Arabidopsis thaliana At1g72550 – Phenylalanine--tRNA ligase beta subunit, cytoplasmic

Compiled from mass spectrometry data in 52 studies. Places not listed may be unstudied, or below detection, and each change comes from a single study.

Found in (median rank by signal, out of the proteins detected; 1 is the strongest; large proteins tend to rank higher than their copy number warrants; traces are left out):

- cell suspension culture [no. 890 of 4800 (1 study)]
- mature pollen [no. 800 of 3700 (1 study)]
- root [no. 1000 of 5700 (6 studies, 810 to 1900)]
- leaf epidermis (Arabidopsis thaliana with Fusarium graminearum) [no. 880 of 3600 (1 study)]
- embryo [no. 660 of 1900 (1 study)]
- leaf epidermis [no. 930 of 3700 (1 study)]
- shoot [no. 1100 of 4400 (5 studies, 1000 to 2100)]
- whole plant [no. 1100 of 4600 (5 studies, 660 to 5600)]
- cultured cells [no. 1000 of 3500 (3 studies, 780 to 1300)]
- seedling [no. 1100 of 4200 (16 studies, middle half 1000 to 1400)]
- seed [no. 1600 of 7800 (1 study)]
- leaf [no. 1200 of 3000 (8 studies, middle half 1000 to 1500)]
- rosette [no. 1200 of 3100 (4 studies, 810 to 1300)]
- dry seed [no. 1400 of 2800 (1 study)]
- seedling (Arabidopsis thaliana with Actinacidiphila cocklensis) [no. 1400 of 2400 (1 study)]
- seedling (Arabidopsis thaliana with Actinacidiphila bryophytorum) [no. 1500 of 2400 (1 study)]

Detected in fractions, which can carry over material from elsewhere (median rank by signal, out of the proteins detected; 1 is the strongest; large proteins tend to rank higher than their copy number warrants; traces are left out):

- cell suspension culture, soluble fraction [no. 440 of 6000 (1 study)]
- hypocotyl, cytosol [no. 670 of 2900 (1 study)]
- seed, monosomes [no. 1200 of 6300 (1 study)]
- seed, polysomes [no. 1300 of 5300 (1 study)]

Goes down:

- pNHP2 line vs wild type [leaves of 28-day-old Arabidopsis thaliana plants]: 1.7-fold (n=3)

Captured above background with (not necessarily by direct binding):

- NRL5-miniTurbo pull-down vs promoter-only YFP-miniTurbo, both on control plates [miniTurbo proximity-labelling pull-downs from Arabidopsis thaliana seedlings]: 3.8-fold (n=6)
- NRL5-miniTurbo pull-down vs promoter-only YFP-miniTurbo, both under low water potential [miniTurbo proximity-labelling pull-downs from Arabidopsis thaliana seedlings]: 3.3-fold (n=4)
- NRL5 P335L-miniTurbo pull-down vs promoter-only YFP-miniTurbo, both on control plates [miniTurbo proximity-labelling pull-downs from Arabidopsis thaliana seedlings]: 3.9-fold (n=6)